Human bone marrow reticulocytes compared with circulating reticulocytes (rows 1–266 of 532)

Reticulocytes start in the bone marrow as immature cells that still contain mitochondria, ribosomes and the transferrin receptor. After release into the blood they clear these structures. This comparison sets reticulocytes isolated from human bone marrow against reticulocytes isolated from peripheral blood. The two sets came from different people and were prepared and measured years apart.

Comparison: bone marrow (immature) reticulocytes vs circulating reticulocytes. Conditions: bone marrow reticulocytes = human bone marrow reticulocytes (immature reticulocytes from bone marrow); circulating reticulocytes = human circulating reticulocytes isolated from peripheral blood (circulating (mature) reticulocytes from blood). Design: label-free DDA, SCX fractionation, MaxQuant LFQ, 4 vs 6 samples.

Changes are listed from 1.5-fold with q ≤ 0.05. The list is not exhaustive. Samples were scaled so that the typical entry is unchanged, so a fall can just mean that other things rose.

Of 1160 proteins compared, 284 were higher and 248 lower in “bone marrow reticulocytes” than in “circulating reticulocytes”.

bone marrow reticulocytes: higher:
TFRC Transferrin receptor protein 1: 390-fold, 4/4 agree
HADHA Trifunctional enzyme subunit alpha, mitochondrial: 330-fold, 4/4 agree
OAT Ornithine aminotransferase, mitochondrial: 270-fold, 4/4 agree
MYH10 Myosin-10: 220-fold, 4/4 agree
ACTN4 Alpha-actinin-4: 220-fold, 4/4 agree
HSPA9 Stress-70 protein, mitochondrial: 210-fold, 4/4 agree
ACO2 Aconitate hydratase, mitochondrial: 140-fold, 4/4 agree
PHB1 Prohibitin 1: 130-fold, 4/4 agree
IMMT MICOS complex subunit MIC60: 100-fold, 4/4 agree
ATP5F1B ATP synthase F(1) complex subunit beta, mitochondrial: 93-fold, 4/4 agree
ATP5F1A ATP synthase F(1) complex subunit alpha, mitochondrial: 88-fold, 4/4 agree
IDH2 Isocitrate dehydrogenase [NADP], mitochondrial: 84-fold, 4/4 agree
RPL4 Large ribosomal subunit protein uL4: 84-fold, 4/4 agree
TMCC2 Transmembrane and coiled-coil domains protein 2: 76-fold, 4/4 agree
RPL3 Large ribosomal subunit protein uL3: 76-fold, 4/4 agree
FTH1 Ferritin heavy chain: 62-fold, 4/4 agree
EIF5B Eukaryotic translation initiation factor 5B: 54-fold, 4/4 agree
MDH2 Malate dehydrogenase, mitochondrial: 54-fold, 4/4 agree
FECH Ferrochelatase, mitochondrial: 47-fold, 4/4 agree
VPS35 Vacuolar protein sorting-associated protein 35: 39-fold, 4/4 agree
CPOX Oxygen-dependent coproporphyrinogen-III oxidase, mitochondrial: 37-fold, 4/4 agree
RPL18 Large ribosomal subunit protein eL18: 35-fold, 4/4 agree
HSPD1 60 kDa heat shock protein, mitochondrial: 32-fold, 4/4 agree
RPL6 Large ribosomal subunit protein eL6: 30-fold, 4/4 agree
RPS24 Small ribosomal subunit protein eS24: 29-fold, 4/4 agree
CDC27 Cell division cycle protein 27 homolog: 29-fold, 3/3 agree
HSPE1 10 kDa heat shock protein, mitochondrial: 29-fold, 4/4 agree
NCAPD2 Condensin complex subunit 1: 28-fold, 4/4 agree
HSP90B1 Endoplasmin: 21-fold, 4/4 agree
ACSL6 Long-chain-fatty-acid--CoA ligase 6: 21-fold, 4/4 agree
RPS6 Small ribosomal subunit protein eS6: 21-fold, 4/4 agree
PFN1 Profilin-1: 20-fold, 4/4 agree
RPL9 Large ribosomal subunit protein uL6: 19-fold, 4/4 agree
VDAC1 Non-selective voltage-gated ion channel VDAC1: 19-fold, 4/4 agree
IARS1 Isoleucine--tRNA ligase, cytoplasmic: 18-fold, 4/4 agree
ACTA1/ACTC1/ACTG2/… Actin, alpha skeletal muscle: 18-fold, 4/4 agree
RPS8 Small ribosomal subunit protein eS8: 18-fold, 4/4 agree
RHD/RHCE Blood group Rh(D) polypeptide: 15-fold, 4/4 agree
RPL13 Large ribosomal subunit protein eL13: 15-fold, 4/4 agree
RPS2 Small ribosomal subunit protein uS5: 14-fold, 4/4 agree
GSTM3 Glutathione S-transferase Mu 3: 13-fold, 2/2 agree
GCN1 Stalled ribosome sensor GCN1: 12-fold, 4/4 agree
RPL18A Large ribosomal subunit protein eL20: 12-fold, 4/4 agree
RPS18 Small ribosomal subunit protein uS13: 12-fold, 4/4 agree
RPS16 Small ribosomal subunit protein uS9: 12-fold, 4/4 agree
DRG1 Developmentally-regulated GTP-binding protein 1: 12-fold, 4/4 agree
RPS7 Small ribosomal subunit protein eS7: 11-fold, 4/4 agree
RPS4X Small ribosomal subunit protein eS4, X isoform: 11-fold, 4/4 agree
RPS10/RPS10P5 Small ribosomal subunit protein eS10: 11-fold, 4/4 agree
PI4K2A Phosphatidylinositol 4-kinase type 2-alpha: 11-fold, 4/4 agree
EIF1B Eukaryotic translation initiation factor 1b: 11-fold, 4/4 agree
GARS1 Glycine--tRNA ligase: 10-fold, 4/4 agree
CKAP5 Cytoskeleton-associated protein 5: 10-fold, 4/4 agree
VDAC3 Non-selective voltage-gated ion channel VDAC3: 9.4-fold, 4/4 agree
EIF2A Eukaryotic translation initiation factor 2A: 9.1-fold, 4/4 agree
RPL10A Large ribosomal subunit protein uL1: 8.8-fold, 4/4 agree
RPL26/RPL26L1 Large ribosomal subunit protein uL24: 8.7-fold, 4/4 agree
NAA10 N-alpha-acetyltransferase 10: 7.8-fold, 4/4 agree
VPS28 Vacuolar protein sorting-associated protein 28 homolog: 7.4-fold, 3/3 agree
GID8 Glucose-induced degradation protein 8 homolog: 7.3-fold, 4/4 agree
COPA Coatomer subunit alpha: 7.2-fold, 4/4 agree
CIP2A Protein CIP2A: 7.1-fold, 4/4 agree
BTF3 Transcription factor BTF3: 6.8-fold, 4/4 agree
SLC1A5 Neutral amino acid transporter B(0): 6.8-fold, 4/4 agree
RPS17 Small ribosomal subunit protein eS17: 6.6-fold, 4/4 agree
EPS15 Epidermal growth factor receptor substrate 15: 6.5-fold, 4/4 agree
EEF1B2 Elongation factor 1-beta: 6.5-fold, 4/4 agree
MYL12A/MYL12B/MYL9 Myosin regulatory light chain 12A: 6.4-fold, 4/4 agree
RPL35A Large ribosomal subunit protein eL33: 6.3-fold, 4/4 agree
EDC4 Enhancer of mRNA-decapping protein 4: 6.2-fold, 4/4 agree
PRDX3 Thioredoxin-dependent peroxide reductase, mitochondrial: 5.9-fold, 4/4 agree
RPL7 Large ribosomal subunit protein uL30: 5.8-fold, 4/4 agree
CACYBP Calcyclin-binding protein: 5.7-fold, 4/4 agree
RPS3A Small ribosomal subunit protein eS1: 5.7-fold, 4/4 agree
FIS1 Mitochondrial fission 1 protein: 5.6-fold, 4/4 agree
PDIA3 Protein disulfide-isomerase A3: 5.6-fold, 4/4 agree
TUBB Tubulin beta chain: 5.6-fold, 4/4 agree
RPS20 Small ribosomal subunit protein uS10: 5.6-fold, 4/4 agree
RPS3 Small ribosomal subunit protein uS3: 5.5-fold, 4/4 agree
LSM14A Protein LSM14 homolog A: 5.4-fold, 4/4 agree
MARS1 Methionine--tRNA ligase, cytoplasmic: 5.3-fold, 4/4 agree
NIF3L1 NIF3-like protein 1: 5.2-fold, 4/4 agree
EIF3B Eukaryotic translation initiation factor 3 subunit B: 5.2-fold, 4/4 agree
RPL23 Large ribosomal subunit protein uL14: 5.1-fold, 4/4 agree
G3BP1 Ras GTPase-activating protein-binding protein 1: 5-fold, 4/4 agree
METAP2 Methionine aminopeptidase 2: 4.9-fold, 4/4 agree
RPS14 Small ribosomal subunit protein uS11: 4.8-fold, 4/4 agree
FLCN Folliculin: 4.8-fold, 4/4 agree
RPL13A/RPL13AP3 Large ribosomal subunit protein uL13: 4.8-fold, 4/4 agree
BCL2L1 Bcl-2-like protein 1: 4.8-fold, 4/4 agree
GYPC Glycophorin-C: 4.7-fold, 4/4 agree
EDF1 Endothelial differentiation-related factor 1: 4.5-fold, 4/4 agree
LAMTOR1 Ragulator complex protein LAMTOR1: 4.5-fold, 4/4 agree
XRCC6 X-ray repair cross-complementing protein 6: 4.5-fold, 4/4 agree
EPRS1 Bifunctional glutamate/proline--tRNA ligase: 4.5-fold, 4/4 agree
ZW10 Centromere/kinetochore protein zw10 homolog: 4.4-fold, 4/4 agree
SMC4 Structural maintenance of chromosomes protein 4: 4.4-fold, 4/4 agree
GYPA Glycophorin-A: 4.4-fold, 4/4 agree
NARS1 Asparagine--tRNA ligase, cytoplasmic: 4.4-fold, 4/4 agree
RPS13 Small ribosomal subunit protein uS15: 4.4-fold, 4/4 agree
NCAPH Condensin complex subunit 2: 4.3-fold, 4/4 agree
EIF4G1 Eukaryotic translation initiation factor 4 gamma 1: 4.3-fold, 4/4 agree
RPL17 Large ribosomal subunit protein uL22: 4.3-fold, 4/4 agree
SYNCRIP Heterogeneous nuclear ribonucleoprotein Q: 4.3-fold, 4/4 agree
CANX Calnexin: 4.2-fold, 4/4 agree
MYH9 Myosin-9: 4.2-fold, 4/4 agree
EIF3K Eukaryotic translation initiation factor 3 subunit K: 4-fold, 4/4 agree
EIF3D Eukaryotic translation initiation factor 3 subunit D: 4-fold, 4/4 agree
RACK1 Small ribosomal subunit protein RACK1: 4-fold, 4/4 agree
EIF3C/EIF3CL Eukaryotic translation initiation factor 3 subunit C: 4-fold, 4/4 agree
RBBP4 Histone-binding protein RBBP4: 3.9-fold, 4/4 agree
ARMC8 Armadillo repeat-containing protein 8: 3.9-fold, 4/4 agree
SMC2 Structural maintenance of chromosomes protein 2: 3.9-fold, 4/4 agree
NCAPG Condensin complex subunit 3: 3.9-fold, 4/4 agree
FOXO3 Forkhead box protein O3: 3.8-fold, 4/4 agree
COPG1 Coatomer subunit gamma-1: 3.8-fold, 4/4 agree
COPZ1 Coatomer subunit zeta-1: 3.7-fold, 4/4 agree
RPL38 Large ribosomal subunit protein eL38: 3.7-fold, 4/4 agree

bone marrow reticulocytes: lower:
GNG5 Guanine nucleotide-binding protein G(I)/G(S)/G(O) subunit gamma-5: 8.7-fold, 3/3 agree
HBD Hemoglobin subunit delta: 8.1-fold, 4/4 agree
SLC14A1 Urea transporter 1: 7.6-fold, 4/4 agree
PTRHD1 Putative peptidyl-tRNA hydrolase PTRHD1: 7.2-fold, 2/2 agree
ABHD14B Putative protein-lysine deacylase ABHD14B: 5.7-fold, 4/4 agree
CMBL Carboxymethylenebutenolidase homolog: 5.3-fold, 4/4 agree
RBX1 E3 ubiquitin-protein ligase RBX1: 5.1-fold, 4/4 agree
PSMB6 Proteasome subunit beta type-6: 4.8-fold, 4/4 agree
UBE2V1 Ubiquitin-conjugating enzyme E2 variant 1: 4.8-fold, 4/4 agree
LANCL1 Glutathione S-transferase LANCL1: 4.4-fold, 4/4 agree
SOD1 Superoxide dismutase [Cu-Zn]: 4.3-fold, 4/4 agree
LXN Latexin: 4.3-fold, 4/4 agree
RNH1 Ribonuclease inhibitor: 4.3-fold, 4/4 agree
ADRM1 Proteasomal ubiquitin receptor ADRM1: 4.2-fold, 3/3 agree
PSMB7 Proteasome subunit beta type-7: 4.2-fold, 4/4 agree
S100A6 Protein S100-A6: 4.1-fold, 4/4 agree
UCHL3 Ubiquitin carboxyl-terminal hydrolase isozyme L3: 4-fold, 4/4 agree
HBB Hemoglobin subunit beta: 3.9-fold, 4/4 agree
UBE2Z Ubiquitin-conjugating enzyme E2 Z: 3.8-fold, 2/2 agree
PSMD6 26S proteasome non-ATPase regulatory subunit 6: 3.7-fold, 4/4 agree
EIF2B2 Translation initiation factor eIF2B subunit beta: 3.6-fold, 4/4 agree
PSME2 Proteasome activator complex subunit 2: 3.6-fold, 4/4 agree
TMED2 Transmembrane emp24 domain-containing protein 2: 3.5-fold, 2/2 agree
ELOB Elongin-B: 3.5-fold, 4/4 agree
CAPZB F-actin-capping protein subunit beta: 3.5-fold, 4/4 agree
NME1 Nucleoside diphosphate kinase A: 3.4-fold, 4/4 agree
CPPED1 Serine/threonine-protein phosphatase CPPED1: 3.3-fold, 4/4 agree
AMPD3 AMP deaminase 3: 3.3-fold, 4/4 agree
G6PD Glucose-6-phosphate 1-dehydrogenase: 3.2-fold, 4/4 agree
AHCY Adenosylhomocysteinase: 3.2-fold, 4/4 agree
LDHB L-lactate dehydrogenase B chain: 3.1-fold, 4/4 agree
UBE2L6 Ubiquitin/ISG15-conjugating enzyme E2 L6: 3.1-fold, 3/3 agree
BLVRB Flavin reductase (NADPH): 3.1-fold, 4/4 agree
GUK1 Guanylate kinase: 3.1-fold, 4/4 agree
CCNDBP1 Cyclin-D1-binding protein 1: 3.1-fold, 4/4 agree
CMPK1 UMP-CMP kinase: 3-fold, 4/4 agree
UBE2K Ubiquitin-conjugating enzyme E2 K: 3-fold, 4/4 agree
DBI Acyl-CoA-binding protein: 3-fold, 2/2 agree
DNAJB2 DnaJ homolog subfamily B member 2: 2.9-fold, 4/4 agree
STIP1 Stress-induced-phosphoprotein 1: 2.9-fold, 4/4 agree
UBE2M NEDD8-conjugating enzyme Ubc12: 2.9-fold, 4/4 agree
EIF4A3 Eukaryotic initiation factor 4A-III: 2.9-fold, 4/4 agree
RAP1B/RAP1BL Ras-related protein Rap-1b: 2.9-fold, 3/3 agree
Mgu Uroporphyrinogen-III synthase: 2.9-fold, 4/4 agree
MAP2K2 Dual specificity mitogen-activated protein kinase kinase 2: 2.8-fold, 4/4 agree
PGAM1 Phosphoglycerate mutase 1: 2.8-fold, 4/4 agree
CASP3 Caspase-3: 2.8-fold, 4/4 agree
CAPNS1 Calpain small subunit 1: 2.8-fold, 4/4 agree
PRPS1 Ribose-phosphate pyrophosphokinase 1: 2.8-fold, 4/4 agree
ABRAXAS2 BRISC complex subunit Abraxas 2: 2.8-fold, 3/3 agree
CRLF3 Cytokine receptor-like factor 3: 2.8-fold, 4/4 agree
CCT8 T-complex protein 1 subunit theta: 2.7-fold, 4/4 agree
AAMDC Mth938 domain-containing protein: 2.7-fold, 4/4 agree
TXN Thioredoxin: 2.7-fold, 4/4 agree
GGCT Gamma-glutamylcyclotransferase: 2.7-fold, 4/4 agree
HBA1 Hemoglobin subunit alpha: 2.6-fold, 4/4 agree
IPO11 Importin-11: 2.6-fold, 4/4 agree
DTYMK Thymidylate kinase: 2.6-fold, 4/4 agree
CCS Copper chaperone for superoxide dismutase: 2.6-fold, 4/4 agree
S100A4 Protein S100-A4: 2.6-fold, 4/4 agree
FLOT2 Flotillin-2: 2.6-fold, 4/4 agree
ALDH9A1 4-trimethylaminobutyraldehyde dehydrogenase: 2.6-fold, 4/4 agree
PTPN11 Tyrosine-protein phosphatase non-receptor type 11: 2.5-fold, 4/4 agree
EZR Ezrin: 2.5-fold, 4/4 agree
PNPO Pyridoxine-5'-phosphate oxidase: 2.5-fold, 4/4 agree
PPP2R1B Serine/threonine-protein phosphatase 2A 65 kDa regulatory subunit A beta isoform: 2.5-fold, 4/4 agree
GLIPR2 Golgi-associated plant pathogenesis-related protein 1: 2.5-fold, 4/4 agree
DMTN Dematin: 2.5-fold, 4/4 agree
PCMT1 Protein-L-isoaspartate(D-aspartate) O-methyltransferase: 2.5-fold, 4/4 agree
PRDX2 Peroxiredoxin-2: 2.5-fold, 4/4 agree
TPI1 Triosephosphate isomerase: 2.5-fold, 4/4 agree
PARK7 Parkinson disease protein 7: 2.4-fold, 4/4 agree
PPP2R1A Serine/threonine-protein phosphatase 2A 65 kDa regulatory subunit A alpha isoform: 2.4-fold, 4/4 agree
GFUS GDP-L-fucose synthase: 2.4-fold, 4/4 agree
GET3 ATPase GET3: 2.4-fold, 4/4 agree
PPP1R7 Protein phosphatase 1 regulatory subunit 7: 2.4-fold, 4/4 agree
SEC14L4 SEC14-like protein 4: 2.4-fold, 4/4 agree
EIF3J Eukaryotic translation initiation factor 3 subunit J: 2.4-fold, 4/4 agree
UBAC1 Ubiquitin-associated domain-containing protein 1: 2.4-fold, 4/4 agree
GPS1 COP9 signalosome complex subunit 1: 2.4-fold, 4/4 agree
IDH1 Isocitrate dehydrogenase [NADP] cytoplasmic: 2.4-fold, 4/4 agree
ENOSF1 Mitochondrial enolase superfamily member 1: 2.3-fold, 4/4 agree
PTGES3 Prostaglandin E synthase 3: 2.3-fold, 4/4 agree
RAP2B Ras-related protein Rap-2b: 2.3-fold, 4/4 agree
NPEPPS Puromycin-sensitive aminopeptidase: 2.3-fold, 4/4 agree
BPGM Bisphosphoglycerate mutase: 2.3-fold, 4/4 agree
NR2C2AP Nuclear receptor 2C2-associated protein: 2.3-fold, 2/2 agree
PGD 6-phosphogluconate dehydrogenase, decarboxylating: 2.3-fold, 4/4 agree
PSMA4 Proteasome subunit alpha type-4: 2.3-fold, 4/4 agree
PA2G4 Proliferation-associated protein 2G4: 2.3-fold, 4/4 agree
FABP5 Fatty acid-binding protein 5: 2.3-fold, 4/4 agree
TAGLN2 Transgelin-2: 2.3-fold, 4/4 agree
KPNB1 Importin subunit beta-1: 2.3-fold, 4/4 agree
SUGT1 Protein SGT1 homolog: 2.3-fold, 4/4 agree
PPP5C Serine/threonine-protein phosphatase 5: 2.3-fold, 3/3 agree
CUL4A Cullin-4A: 2.3-fold, 4/4 agree
EIF4A2 Eukaryotic initiation factor 4A-II: 2.2-fold, 4/4 agree
SRI Sorcin: 2.2-fold, 4/4 agree
EPB41 Protein 4.1: 2.2-fold, 4/4 agree
PPIA Peptidyl-prolyl cis-trans isomerase A: 2.2-fold, 4/4 agree
PSMB5 Proteasome subunit beta type-5: 2.2-fold, 4/4 agree
PSMD9 26S proteasome non-ATPase regulatory subunit 9: 2.2-fold, 4/4 agree
GSTO1 Glutathione S-transferase omega-1: 2.2-fold, 4/4 agree
PRMT5 Protein arginine N-methyltransferase 5: 2.2-fold, 4/4 agree
CLTB Clathrin light chain B: 2.2-fold, 4/4 agree
PSMC1 26S proteasome regulatory subunit 4: 2.2-fold, 4/4 agree
PGM2 Phosphopentomutase: 2.2-fold, 4/4 agree
YKT6 Synaptobrevin homolog YKT6: 2.2-fold, 4/4 agree
GDI1 Rab GDP dissociation inhibitor alpha: 2.2-fold, 3/3 agree
ARHGDIB Rho GDP-dissociation inhibitor 2: 2.2-fold, 4/4 agree
PGM2L1 Glucose 1,6-bisphosphate synthase: 2.2-fold, 4/4 agree
PFKL ATP-dependent 6-phosphofructokinase, liver type: 2.1-fold, 4/4 agree
STAT5B/STAT5A Signal transducer and activator of transcription 5B: 2.1-fold, 4/4 agree
RFESD Rieske domain-containing protein: 2.1-fold, 4/4 agree
EEFSEC Selenocysteine-specific elongation factor: 2.1-fold, 4/4 agree
PSMA5 Proteasome subunit alpha type-5: 2.1-fold, 4/4 agree
ACP1 Low molecular weight phosphotyrosine protein phosphatase: 2.1-fold, 4/4 agree

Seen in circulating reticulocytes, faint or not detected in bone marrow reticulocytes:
GLRX Glutaredoxin-1: 6/6 replicates
ACYP1 Acylphosphatase-1: 5/6 replicates
CLEC3B Tetranectin: 6/6 replicates
CNBP CCHC-type zinc finger nucleic acid binding protein: 6/6 replicates
ARF6 ADP-ribosylation factor 6: 5/6 replicates
PRMT1 Protein arginine N-methyltransferase 1: 6/6 replicates
TMBIM1 Protein lifeguard 3: 6/6 replicates
RABGGTB Geranylgeranyl transferase type-2 subunit beta: 6/6 replicates
CSNK2B Casein kinase II subunit beta: 5/6 replicates
GNAI3 Guanine nucleotide-binding protein G(i) subunit alpha-3: 5/6 replicates
RAB35 Ras-related protein Rab-35: 5/6 replicates
MIEN1 Migration and invasion enhancer 1: 6/6 replicates
LANCL2 LanC-like protein 2: 6/6 replicates
DHRS11 Dehydrogenase/reductase SDR family member 11: 6/6 replicates
PLPBP Pyridoxal phosphate homeostasis protein: 5/6 replicates
CHORDC1 Cysteine and histidine-rich domain-containing protein 1: 5/6 replicates
KCMF1 E3 ubiquitin-protein ligase KCMF1: 5/6 replicates
RNPEP Aminopeptidase B: 5/6 replicates
EIF2B3 Translation initiation factor eIF2B subunit gamma: 5/6 replicates
PSMG3 Proteasome assembly chaperone 3: 6/6 replicates
CIAO1 Probable cytosolic iron-sulfur protein assembly protein CIAO1: 5/6 replicates
SNX12 Sorting nexin-12: 5/6 replicates
MINDY3 Ubiquitin carboxyl-terminal hydrolase MINDY-3: 5/6 replicates
GNB1 Guanine nucleotide-binding protein G(I)/G(S)/G(T) subunit beta-1: 5/6 replicates
UBE3A Ubiquitin-protein ligase E3A: 6/6 replicates
HGH1 Protein HGH1 homolog: 5/6 replicates
ZZEF1 Zinc finger ZZ-type and EF-hand domain-containing protein 1: 5/6 replicates
NUP62 Nuclear pore glycoprotein p62: 5/6 replicates
IQGAP1 Ras GTPase-activating-like protein IQGAP1: 5/6 replicates
TRAF2 TNF receptor-associated factor 2: 5/6 replicates
RP2 Protein XRP2: 5/6 replicates

Proteins higher in the marrow cells are dominated by mitochondrial proteins (ATP synthase, aconitase-2, MDH2, HSPA9, prohibitin, HADHA) and large ribosomal subunit proteins. Transferrin receptor 1, ferritin heavy chain and the heme-synthesis enzymes ferrochelatase and CPOX are also higher, all hallmarks of early reticulocytes. Donor groups and processing differ between the two sides, so smaller differences, such as higher proteasome subunits in circulating cells, should be read with caution.